## Short-chain fatty acids in cecal contents of zinc-deficient chickens

Cecal contents from chickens fed a zinc-deficient diet were analysed by gas chromatography–mass spectrometry for short-chain fatty acids. These acids come from bacterial fermentation of undigested carbohydrate in the cecum, the main fermentation site in birds, and they feed the gut lining and host metabolism. Zinc is an essential trace mineral, and a shortage can change the gut microbial community and what it produces.

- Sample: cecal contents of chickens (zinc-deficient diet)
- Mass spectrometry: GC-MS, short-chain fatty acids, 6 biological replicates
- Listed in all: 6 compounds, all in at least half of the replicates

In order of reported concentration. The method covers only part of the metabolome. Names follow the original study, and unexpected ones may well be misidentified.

| rank | compound | seen in |
| --- | --- | --- |
| 1 | Acetic acid | 6/6 |
| 2 | Butyric acid | 4/6 |
| 3 | Propionic acid | 4/6 |
| 4 | Isobutyric acid | 6/6 |
| 5 | Valeric acid | 6/6 |
| 6 | Heptanoic acid | 3/6 |

Acetic acid is the most abundant acid measured, followed by butyric acid and then propionic acid, a ranking often reported for the chicken cecum. Branched-chain isobutyric acid, which mainly comes from protein fermentation, and the longer valeric and heptanoic acids are minor components.